## Ovis aries Hyaluronan and proteoglycan link protein 3 (JEQ12_007709) [A0A835ZXX5]

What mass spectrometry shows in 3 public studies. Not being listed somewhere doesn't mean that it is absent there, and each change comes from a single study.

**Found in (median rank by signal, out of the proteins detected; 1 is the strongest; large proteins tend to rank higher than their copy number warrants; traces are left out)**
• sperm — rank 95 of 580 (1 study)
• lymphatic muscle cells — rank 420 of 770 (1 study)

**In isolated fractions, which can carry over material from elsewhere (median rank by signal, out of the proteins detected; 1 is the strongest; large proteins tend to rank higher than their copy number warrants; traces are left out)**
• amniotic epithelial cells, culture medium — rank 170 of 2400 (1 study)
• amniotic epithelial cells, microvesicle-depleted culture medium — rank 630 of 2100 (1 study)